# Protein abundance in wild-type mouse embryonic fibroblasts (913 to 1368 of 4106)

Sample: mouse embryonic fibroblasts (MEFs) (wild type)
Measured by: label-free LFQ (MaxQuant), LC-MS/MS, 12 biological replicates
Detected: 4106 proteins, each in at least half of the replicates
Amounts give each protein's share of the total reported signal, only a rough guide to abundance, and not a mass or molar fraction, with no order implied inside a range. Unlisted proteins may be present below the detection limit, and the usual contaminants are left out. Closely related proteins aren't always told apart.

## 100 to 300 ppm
Symbol	Protein
Abcf2	ATP-binding cassette sub-family F member 2
Abhd14b	Putative protein-lysine deacylase ABHD14B
Ablim1	Actin-binding LIM protein 1
Acaca	Acetyl-CoA carboxylase 1
Acad9	Complex I assembly factor ACAD9, mitochondrial
Acadm	Medium-chain specific acyl-CoA dehydrogenase, mitochondrial
Acads	Short-chain specific acyl-CoA dehydrogenase, mitochondrial
Acadvl	Very long-chain specific acyl-CoA dehydrogenase, mitochondrial
Acin1	Apoptotic chromatin condensation inducer in the nucleus
Acot7	Cytosolic acyl coenzyme A thioester hydrolase
Acp1	Low molecular weight phosphotyrosine protein phosphatase
Acsf2	Medium-chain acyl-CoA ligase ACSF2, mitochondrial
Actl6a	Actin-like protein 6A
Ada	Adenosine deaminase
Add1	Alpha-adducin
Adss2	Adenylosuccinate synthetase isozyme 2
Afg2a	ATPase family gene 2 protein homolog A
Ahcyl1	S-adenosylhomocysteine hydrolase-like protein 1
Ahsa1	Activator of 90 kDa heat shock protein ATPase homolog 1
Aimp2	Aminoacyl tRNA synthase complex-interacting multifunctional protein 2
Aip	AH receptor-interacting protein
Ak3	GTP:AMP phosphotransferase AK3, mitochondrial
Alad	Delta-aminolevulinic acid dehydratase
Aldh7a1	Alpha-aminoadipic semialdehyde dehydrogenase
Aldh9a1	4-trimethylaminobutyraldehyde dehydrogenase
Ap1b1	AP-1 complex subunit beta-1
Ap2a1	AP-2 complex subunit alpha-1
Ap2m1	AP-2 complex subunit mu
Ap3b1	AP-3 complex subunit beta-1
Arf5	ADP-ribosylation factor 5
Arl3	ADP-ribosylation factor-like protein 3
Arl8a	ADP-ribosylation factor-like protein 8A
Arpc5	Actin-related protein 2/3 complex subunit 5
Arsb	Arylsulfatase B
Asah1	Acid ceramidase
Asph	Aspartyl/asparaginyl beta-hydroxylase
Atox1	Copper transport protein ATOX1
Atp1b1	Sodium/potassium-transporting ATPase subunit beta-1
Atp5if1	ATPase inhibitor, mitochondrial
Atp5me	ATP synthase F(0) complex subunit e, mitochondrial
Atp5mf	ATP synthase F(0) complex subunit f, mitochondrial
Atp5pb	ATP synthase peripheral stalk subunit b, mitochondrial
Atp6v0d1	V-type proton ATPase subunit d 1
Atp6v1e1	V-type proton ATPase subunit E 1
Atp6v1g1	V-type proton ATPase subunit G 1
Atp6v1h	V-type proton ATPase subunit H
Atxn10	Ataxin-10
Atxn2l	Ataxin 2-like
Bag3	BAG family molecular chaperone regulator 3
Bag6	Large proline-rich protein BAG6
Baz1b	Tyrosine-protein kinase BAZ1B
Bclaf1	Bcl-2-associated transcription factor 1
Bgn	Biglycan
Blvra	Biliverdin reductase A
Cars1	Cysteine--tRNA ligase, cytoplasmic
Casp3	Caspase-3
Cavin2	Caveolae-associated protein 2
Cbr2	Carbonyl reductase [NADPH] 2
Ccn1	CCN family member 1
Cd109	CD109 antigen
Cd81	CD81 antigen
Cdc16	Cell division cycle protein 16 homolog
Cdc5l	Cell division cycle 5-like protein
Cdv3	Protein CDV3
Celf1	CUGBP Elav-like family member 1
Cfl2	Cofilin-2
Chchd3	MICOS complex subunit Mic19
Chordc1	Cysteine and histidine-rich domain-containing protein 1
Ciapin1	Anamorsin
Ckap5	Cytoskeleton-associated protein 5
Ckb	Creatine kinase B-type
Clta	Clathrin light chain A
Cndp2	Cytosolic non-specific dipeptidase
Cnpy4	Protein canopy homolog 4
Col11a1	Collagen alpha-1(XI) chain
Cops2	COP9 signalosome complex subunit 2
Cops3	COP9 signalosome complex subunit 3
Cops5	COP9 signalosome complex subunit 5
Cops6	COP9 signalosome complex subunit 6
Cox5a	Cytochrome c oxidase subunit 5A, mitochondrial
Cpne1	Copine-1
Cpsf6	Cleavage and polyadenylation specificity factor subunit 6
Crip1	Cysteine-rich protein 1
Crip2	Cysteine-rich protein 2
Crk	Adapter molecule crk
Crkl	Crk-like protein
Csnk2a1	Casein kinase II subunit alpha
Csnk2b	Casein kinase II subunit beta
Csrp2	Cysteine and glycine-rich protein 2
Cst3	Cystatin-C
Ctbp1	C-terminal-binding protein 1
Ctnnb1	Catenin beta-1
Ctsl	Procathepsin L
Ctsz	Cathepsin Z
Cyb5b	Cytochrome b5 type B
Cyc1	Cytochrome c1, heme protein, mitochondrial
Cyfip1	Cytoplasmic FMR1-interacting protein 1
Dbi	Acyl-CoA-binding protein
Dbn1	Drebrin
Dcps	m7GpppX diphosphatase
Ddx19a	ATP-dependent RNA helicase DDX19A
Dek	Protein DEK
Dhfr	Dihydrofolate reductase
Dis3	Exosome complex exonuclease RRP44
Dlst	Dihydrolipoyllysine-residue succinyltransferase component of 2-oxoglutarate dehydrogenase complex, mitochondrial
Dnajb11	DnaJ homolog subfamily B member 11
Dnajb4	DnaJ homolog subfamily B member 4
Dnajc13	DnaJ heat shock protein family (Hsp40) member C13
Dnajc8	DnaJ homolog subfamily C member 8
Dnm1	Dynamin-1
Dnpep	Aspartyl aminopeptidase
Dut	Deoxyuridine 5'-triphosphate nucleotidohydrolase
Dync1li2	Cytoplasmic dynein 1 light intermediate chain 2
Eci1	Enoyl-CoA delta isomerase 1, mitochondrial
Ecpas	Proteasome adapter and scaffold protein ECM29
Ehd4	EH domain-containing protein 4
Eif3j2	Eukaryotic translation initiation factor 3 subunit J-B
Eif3k	Eukaryotic translation initiation factor 3 subunit K
Eif4g2	Eukaryotic translation initiation factor 4 gamma 2
Eif5b	Eukaryotic translation initiation factor 5B
Eloc	Elongin-C
Emd	Emerin
Eno3	Beta-enolase
Epb41l3	Band 4.1-like protein 3
Ergic1	Endoplasmic reticulum-Golgi intermediate compartment protein 1
Erp29	Endoplasmic reticulum resident protein 29
Etfdh	Electron transfer flavoprotein-ubiquinone oxidoreductase, mitochondrial
Ewsr1	RNA-binding protein EWS
Faf2	FAS-associated factor 2
Farp1	FERM, ARHGEF and pleckstrin domain-containing protein 1
Farsa	Phenylalanine--tRNA ligase alpha subunit
Farsb	Phenylalanine--tRNA ligase beta subunit
Fau	Ubiquitin-like FUBI-ribosomal protein eS30 fusion protein
Fbn1	Fibrillin-1
Fkbp2	Peptidyl-prolyl cis-trans isomerase FKBP2
Fkbp3	Peptidyl-prolyl cis-trans isomerase FKBP3
Flii	Protein flightless-1 homolog
Flot1	Flotillin-1
Fxr1	RNA-binding protein FXR1
G3bp2	Ras GTPase-activating protein-binding protein 2
Galk1	Galactokinase
Gas2	Growth arrest-specific protein 2
Gatd3	Glutamine amidotransferase-like class 1 domain-containing protein 3, mitochondrial
Get3	ATPase GET3
Gfpt1	Glutamine--fructose-6-phosphate aminotransferase [isomerizing] 1
Glipr2	Golgi-associated plant pathogenesis-related protein 1
Gls	Glutaminase kidney isoform, mitochondrial
Gmds	GDP-mannose 4,6 dehydratase
Gmfb	Glia maturation factor beta
Gna11	Guanine nucleotide-binding protein subunit alpha-11
Gnas	Guanine nucleotide-binding protein G(s) subunit alpha isoforms short
Gorasp2	Golgi reassembly-stacking protein 2
Gps1	COP9 signalosome complex subunit 1
Grpel1	GrpE protein homolog 1, mitochondrial
Gss	Glutathione synthetase
Hat1	Histone acetyltransferase type B catalytic subunit
Hcfc1	Host cell factor 1
Hexb	Beta-hexosaminidase subunit beta
Hgs	Hepatocyte growth factor-regulated tyrosine kinase substrate
Hmga2	High mobility group protein HMGI-C
Hmgcl	Hydroxymethylglutaryl-CoA lyase, mitochondrial
Hmgcs1	Hydroxymethylglutaryl-CoA synthase, cytoplasmic
Hnrnpul1	Heterogeneous nuclear ribonucleoprotein U-like protein 1
Hspa4l	Heat shock 70 kDa protein 4L
Ide	Insulin-degrading enzyme
Idh3g	Isocitrate dehydrogenase [NAD] subunit gamma 1, mitochondrial
Ifitm3	Interferon-induced transmembrane protein 3
Igf2bp1	Insulin-like growth factor 2 mRNA-binding protein 1
Ikbip	Inhibitor of nuclear factor kappa-B kinase-interacting protein
Ipo7	Importin-7
Kank2	KN motif and ankyrin repeat domain-containing protein 2
Kiaa1671	Uncharacterized protein KIAA1671
Klc1	Kinesin light chain 1
Kpna3	Importin subunit alpha-4
Kpna4	Importin subunit alpha-3
Ktn1	Kinectin 1
Lamtor1	Ragulator complex protein LAMTOR1
Lamtor3	Ragulator complex protein LAMTOR3
Lgmn	Legumain
Lig1	DNA ligase 1
Lox	Protein-lysine 6-oxidase
Macroh2a2	Core histone macro-H2A.2
Man2b2	Epididymis-specific alpha-mannosidase
Map2	Microtubule-associated protein 2
Map2k1	Dual specificity mitogen-activated protein kinase kinase 1
Mapk3	Mitogen-activated protein kinase 3
Mat2a	S-adenosylmethionine synthase isoform type-2
Mcu	Calcium uniporter protein, mitochondrial
Me2	NAD-dependent malic enzyme, mitochondrial
Memo1	Protein MEMO1
Metap2	Methionine aminopeptidase 2
Mgp	Matrix Gla protein
Mprip	Myosin phosphatase Rho-interacting protein
Mrc2	C-type mannose receptor 2
Msrb3	Methionine-R-sulfoxide reductase B3, mitochondrial
Mta2	Metastasis-associated protein MTA2
Mtch2	Mitochondrial carrier homolog 2
Mtdh	Protein LYRIC
Myef2	Myelin expression factor 2
Myl12b	Myosin regulatory light chain 12B
Myo1d	Unconventional myosin-Id
Myo1e	Unconventional myosin-Ie
Naa15	N-alpha-acetyltransferase 15, NatA auxiliary subunit
Nampt	Nicotinamide phosphoribosyltransferase
Naxd	ATP-dependent (S)-NAD(P)H-hydrate dehydratase
Naxe	NAD(P)H-hydrate epimerase
Ndrg1	Protein NDRG1
Ndufa10	NADH dehydrogenase [ubiquinone] 1 alpha subcomplex subunit 10, mitochondrial
Ndufa4	Cytochrome c oxidase subunit NDUFA4
Ndufa8	NADH dehydrogenase [ubiquinone] 1 alpha subcomplex subunit 8
Ndufa9	NADH dehydrogenase [ubiquinone] 1 alpha subcomplex subunit 9, mitochondrial
Ndufb10	NADH dehydrogenase [ubiquinone] 1 beta subcomplex subunit 10
Ndufs2	NADH dehydrogenase [ubiquinone] iron-sulfur protein 2, mitochondrial
Nes	Nestin
Nfix	Nuclear factor 1
Nit2	Omega-amidase NIT2
Nln	Neurolysin, mitochondrial
Nme1	Nucleoside diphosphate kinase A
Nmt1	Glycylpeptide N-tetradecanoyltransferase 1
Nolc1	Nucleolar and coiled-body phosphoprotein 1
Nomo1	BOS complex subunit NOMO1
Nsdhl	Sterol-4-alpha-carboxylate 3-dehydrogenase, decarboxylating
Nsf	Vesicle-fusing ATPase
Nucb1	Nucleobindin-1
Nudt21	Cleavage and polyadenylation specificity factor subunit 5
Nup133	Nuclear pore complex protein Nup133
Nup155	Nuclear pore complex protein Nup155
Nup62	Nuclear pore glycoprotein p62
Nup98	Nuclear pore complex protein Nup98-Nup96
Osbp	Oxysterol-binding protein 1
Pabpc4	Polyadenylate-binding protein
Papss1	Bifunctional 3'-phosphoadenosine 5'-phosphosulfate synthase 1
Parva	Alpha-parvin
Pcyt1a	Choline-phosphate cytidylyltransferase A
Pdcd6	Programmed cell death protein 6
Pds5b	Sister chromatid cohesion protein PDS5 homolog B
Pdxdc1	Pyridoxal-dependent decarboxylase domain-containing protein 1
Pgm1	Phosphoglucomutase-1
Pgm2	Phosphopentomutase
Pgm3	Phosphoacetylglucosamine mutase
Pgp	Glycerol-3-phosphate phosphatase
Pgrmc2	Membrane-associated progesterone receptor component 2
Phpt1	14 kDa phosphohistidine phosphatase
Picalm	Phosphatidylinositol-binding clathrin assembly protein
Pitpna	Phosphatidylinositol transfer protein alpha isoform
Pitpnb	Phosphatidylinositol transfer protein beta isoform
Pla2g4a	Cytosolic phospholipase A2
Plaa	Phospholipase A-2-activating protein
Plcd1	1-phosphatidylinositol 4,5-bisphosphate phosphodiesterase delta-1
Pld3	5'-3' exonuclease PLD3
Plpbp	Pyridoxal phosphate homeostasis protein
Ppfibp1	Liprin-beta-1
Ppp1cb	Serine/threonine-protein phosphatase PP1-beta catalytic subunit
Ppp1r11	E3 ubiquitin-protein ligase PPP1R11
Ppp2r2a	Serine/threonine-protein phosphatase 2A 55 kDa regulatory subunit B alpha isoform
Ppp2r5d	Serine/threonine-protein phosphatase 2A 56 kDa regulatory subunit
Prkaca	cAMP-dependent protein kinase catalytic subunit alpha
Prkar2b	cAMP-dependent protein kinase type II-beta regulatory subunit
Prpf4	U4/U6 small nuclear ribonucleoprotein Prp4
Prps1	Ribose-phosphate pyrophosphokinase 1
Psmb2	Proteasome subunit beta type-2
Psmd4	26S proteasome non-ATPase regulatory subunit 4
Psmd5	26S proteasome non-ATPase regulatory subunit 5
Psmd8	26S proteasome non-ATPase regulatory subunit 8
Psmd9	26S proteasome non-ATPase regulatory subunit 9
Psme1	Proteasome activator complex subunit 1
Psme2	Proteasome activator complex subunit 2
Pspc1	Paraspeckle component 1
Ptgr1	Prostaglandin reductase 1
Ptpa	Serine/threonine-protein phosphatase 2A activator
Ptpn11	Tyrosine-protein phosphatase non-receptor type 11
Ptpn23	Tyrosine-protein phosphatase non-receptor type 23
Pttg1ip	Pituitary tumor-transforming gene 1 protein-interacting protein
Pycr2	Pyrroline-5-carboxylate reductase 2
Qdpr	Dihydropteridine reductase
Rab10	Ras-related protein Rab-10
Rab1b	Ras-related protein Rab-1B
Ranbp3	Ran-binding protein 3
Rap1gds1	Rap1 GTPase-GDP dissociation stimulator 1
Raver1	Ribonucleoprotein PTB-binding 1
Rbm8a	RNA-binding protein 8A
Rexo2	Oligoribonuclease, mitochondrial
Rock2	Rho-associated protein kinase 2
Rpa1	Replication protein A 70 kDa DNA-binding subunit
Rpa2	Replication protein A 32 kDa subunit
Rpl36a	Large ribosomal subunit protein eL42
Rpl38	Large ribosomal subunit protein eL38
Rsl1d1	Ribosomal L1 domain-containing protein 1
Sacm1l	Phosphatidylinositol-3-phosphatase SAC1
Samm50	Sorting and assembly machinery component 50 homolog
Scarb2	Lysosome membrane protein 2
Scfd1	Sec1 family domain-containing protein 1
Scrn1	Secernin-1
Sec22b	Vesicle-trafficking protein SEC22b
Sec23b	Protein transport protein Sec23B
Sec23ip	SEC23-interacting protein
Sec61a1	Protein transport protein Sec61 subunit alpha isoform 1
Septin8	Septin-8
Serpine2	Glia-derived nexin
Sf3a3	Splicing factor 3A subunit 3
Sgpl1	Sphingosine-1-phosphate lyase 1
Sgta	Small glutamine-rich tetratricopeptide repeat-containing protein alpha
Shmt1	Serine hydroxymethyltransferase, cytosolic
Skp1	S-phase kinase-associated protein 1
Slc25a12	Electrogenic aspartate/glutamate antiporter SLC25A12, mitochondrial
Slc25a24	Mitochondrial adenyl nucleotide antiporter SLC25A24
Slk	STE20-like serine/threonine-protein kinase
Smarcc1	SWI/SNF complex subunit SMARCC1
Smc4	Structural maintenance of chromosomes protein 4
Smu1	WD40 repeat-containing protein SMU1
Snrnp70	U1 small nuclear ribonucleoprotein 70 kDa
Snrpa1	U2 small nuclear ribonucleoprotein A'
Snx1	Sorting nexin-1
Snx4	Sorting nexin-4
Snx5	Sorting nexin-5
Snx6	Sorting nexin-6
Snx7	Sorting nexin-7
Son	Protein SON
Sord	Sorbitol dehydrogenase
Spr	Sepiapterin reductase
Srcap	Snf2-related CREBBP activator protein
Srp72	Signal recognition particle subunit SRP72
Srrt	Serrate RNA effector molecule homolog
Srsf5	Serine/arginine-rich splicing factor 5
Ssr1	Translocon-associated protein subunit alpha
Ssr4	Translocon-associated protein subunit delta
Stam2	Signal transducing adapter molecule 2
Stat3	Signal transducer and activator of transcription 3
Steap3	Metalloreductase STEAP3
Stk24	Serine/threonine-protein kinase 24
Stoml2	Stomatin-like protein 2, mitochondrial
Stt3a	Dolichyl-diphosphooligosaccharide--protein glycosyltransferase subunit STT3A
Stx12	Syntaxin-12
Stxbp1	Syntaxin-binding protein 1
Sub1	Activated RNA polymerase II transcriptional coactivator p15
Sugt1	Protein SGT1 homolog
Supt5h	Transcription elongation factor SPT5
Surf4	Surfeit locus protein 4
Swap70	Switch-associated protein 70
Tcea1	Transcription elongation factor A protein 1
Tcof1	Treacle protein
Tfg	TFG protein
Timm13	Mitochondrial import inner membrane translocase subunit Tim13
Tjp1	Tight junction protein 1
Tm9sf3	Transmembrane 9 superfamily member 3
Tmed7	Transmembrane emp24 domain-containing protein 7
Tmem43	Transmembrane protein 43
Tnc	Tenascin
Tom1	Target of Myb1 membrane trafficking protein
Tomm40	Mitochondrial import receptor subunit TOM40 homolog
Tomm70	Mitochondrial import receptor subunit TOM70
Top1	DNA topoisomerase 1
Top2a	DNA topoisomerase 2-alpha
Top2b	DNA topoisomerase 2-beta
Trmt112	Multifunctional methyltransferase subunit TRM112-like protein
Tsn	Translin
Tsnax	Translin-associated protein X
Ttll12	Tubulin--tyrosine ligase-like protein 12
Uba3	NEDD8-activating enzyme E1 catalytic subunit
Uba6	Ubiquitin-like modifier-activating enzyme 6
Ube2d3/Ube2d2	Ubiquitin-conjugating enzyme E2 D3
Ube2k	Ubiquitin-conjugating enzyme E2 K
Ube2m	NEDD8-conjugating enzyme Ubc12
Ubqln1	Ubiquilin-1
Ubqln2	Ubiquilin-2
Ubtf	Nucleolar transcription factor 1
Ubxn1	UBX domain-containing protein 1
Uchl1	Ubiquitin carboxyl-terminal hydrolase isozyme L1
Uchl3/Uchl4	Ubiquitin carboxyl-terminal hydrolase isozyme L3
Usp9x	Ubiquitin carboxyl-terminal hydrolase 9X
Vac14	Protein VAC14 homolog
Wars1	Tryptophan--tRNA ligase, cytoplasmic
Xrn2	5'-3' exoribonuclease 2

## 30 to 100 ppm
Gene	Protein name
Abcf1	ATP-binding cassette sub-family F member 1
Acy1	Aminoacylase-1
Adprh	ADP-ribosylhydrolase ARH1
Agps	Alkyldihydroxyacetonephosphate synthase, peroxisomal
Ap3d1	AP-3 complex subunit delta-1
Apeh	Acylamino-acid-releasing enzyme
Arl6ip5	PRA1 family protein 3
Atp2b1	Plasma membrane calcium-transporting ATPase 1
Atp6v0a1	V-type proton ATPase 116 kDa subunit a 1
Bax	Apoptosis regulator BAX
Bin1	Myc box-dependent-interacting protein 1
Capn1	Calpain-1 catalytic subunit
Ccdc47	PAT complex subunit CCDC47
Cfdp1	Craniofacial development protein 1
Col4a1	Collagen alpha-1(IV) chain
Cstf2	Cleavage stimulation factor subunit 2
Cul4b	Cullin-4B
Cyp51a1	Lanosterol 14-alpha demethylase
Dkc1	H/ACA ribonucleoprotein complex subunit DKC1
Dynlrb1	Dynein light chain roadblock-type 1
Eif4e	Eukaryotic translation initiation factor 4E
Erlin2	Erlin-2
Ethe1	Persulfide dioxygenase ETHE1, mitochondrial
Glod4	Glyoxalase domain-containing protein 4
Gmppb	Mannose-1-phosphate guanylyltransferase catalytic subunit beta
Hdgfl2	Hepatoma-derived growth factor-related protein 2
Irf2bp2	Interferon regulatory factor 2-binding protein 2
Kpna2	Importin subunit alpha-1
Letm1	Mitochondrial proton/calcium exchanger protein
Lrrc47	Leucine-rich repeat-containing protein 47
Lrrfip1	Leucine-rich repeat flightless-interacting protein 1
Lsm2	U6 snRNA-associated Sm-like protein LSm2
Magoh/Magohb	Protein mago nashi homolog
Mat2b	Methionine adenosyltransferase 2 subunit beta
Mbnl1	Muscleblind like splicing regulator 1
Mesd	LRP chaperone MESD
Metap1	Methionine aminopeptidase 1
Mical1	[F-actin]-monooxygenase MICAL1
Msh2	DNA mismatch repair protein Msh2
Mtpn	Myotrophin
Myadm	Myeloid-associated differentiation marker
Mydgf	Myeloid-derived growth factor
Naa50	N-alpha-acetyltransferase 50
Ndrg3	Protein NDRG3
Nop2	28S rRNA (cytosine-C(5))-methyltransferase
Nploc4	Nuclear protein localization protein 4 homolog
Nrdc	Nardilysin
Nt5c	5'(3')-deoxyribonucleotidase, cytosolic type
Parp1	Poly [ADP-ribose] polymerase 1
Pfkl	ATP-dependent 6-phosphofructokinase, liver type
Pin1	Peptidyl-prolyl cis-trans isomerase NIMA-interacting 1
Plpp1	Phospholipid phosphatase 1
Pnn	Pinin
Poglut3	Protein O-glucosyltransferase 3
Ppil1	Peptidyl-prolyl cis-trans isomerase-like 1
Ppp1r7	Protein phosphatase 1 regulatory subunit 7
Psph	Phosphoserine phosphatase
Purb	Transcriptional regulator protein Pur-beta
Q91V76	Ester hydrolase C11orf54 homolog
Rab5a	Ras-related protein Rab-5A
Rae1	mRNA export factor
Rtn3	Reticulon-3
Sec24c	SEC24 homolog C, COPII coat complex component
Sh3glb1	Endophilin-B1
Skic8	Superkiller complex protein 8
Snrpd1	Small nuclear ribonucleoprotein Sm D1
Snrpf	Small nuclear ribonucleoprotein F
Snrpg	Small nuclear ribonucleoprotein G
Ssbp1	Single-stranded DNA-binding protein, mitochondrial
Stub1	E3 ubiquitin-protein ligase CHIP
Tecr	Gpsn2 protein
Tfrc	Transferrin receptor protein 1
Tgfb1i1	Transforming growth factor beta-1-induced transcript 1 protein
Tmed2	Transmembrane emp24 domain-containing protein 2
Tomm34	Mitochondrial import receptor subunit TOM34
Tor1aip1	Torsin-1A-interacting protein 1
Trip6	Thyroid receptor-interacting protein 6
Ubr4	E3 ubiquitin-protein ligase UBR4
Uchl5	Ubiquitin carboxyl-terminal hydrolase isozyme L5
Usp7	Ubiquitin carboxyl-terminal hydrolase 7
Vapb	Vesicle-associated membrane protein-associated protein B
Vasp	Vasodilator-stimulated phosphoprotein
Vps4b	Vacuolar protein sorting-associated protein 4B